**Negative-mode polar metabolites in untreated human BT-474 breast cancer cells**

Human BT-474 breast cancer cells grown in RPMI-1640 with dialyzed serum were given vehicle only for 24 h. Their metabolites were extracted with cold 80% methanol and measured by targeted HILIC LC-MS in negative ion mode. This mode favours acidic compounds such as organic acids, nucleotides, sugar phosphates and acyl-CoAs.

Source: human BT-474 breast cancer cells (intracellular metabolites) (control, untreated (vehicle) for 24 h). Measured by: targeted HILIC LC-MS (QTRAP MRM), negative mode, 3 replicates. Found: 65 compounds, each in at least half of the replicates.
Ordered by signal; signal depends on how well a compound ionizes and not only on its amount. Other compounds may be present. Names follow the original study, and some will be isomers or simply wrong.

  Citric acid or Isocitric acid
  Glutamic acid
  Taurine
  UDP-N-acetylglucosamine
  Phosphocreatine
  Malic acid
  Aspartic acid
  Citric acid
  UTP
  NAD+
  Arginine
  Alanine
  UDP-glucose
  dGDP
  Pyroglutamic acid
  Mannose
  2-Oxoglutaric acid
  Beta-Alanine
  Asparagine
  Glucose
  Isocitric acid
  Phenylalanine
  Palmitic acid
  myo-Inositol
  UDP
  Succinic acid or Methylmalonic acid
  GSSG
  Glycerol 2-phosphate
  Fumaric acid
  Butyric acid
  NADP+
  Glycerol 3-phosphate
  AMP
  Palmitoleic acid
  FAD
  GMP
  cis-Aconitic acid
  Coenzyme A
  Glucose 6-phosphate
  Pyruvic acid
  CDP
  Lactic acid
  Glucose 1-phosphate
  Myristic acid
  Xanthine
  Succinic acid
  3-Hydroxybutyric acid
  Stearic acid
  Butyryl-CoA
  O-Phosphoserine
  NADPH
  Citrulline
  Orotic acid
  Xanthosine
  Cystine
  Uridine
  FAICAR
  Mannitol
  Malonic acid
  Sorbitol
  Oxaloacetic acid
  Uric acid
  Propionyl-CoA
  Glucono-1,5-lactone
  Cysteine

Citrate and isocitrate are partly measured together, so some rows overlap.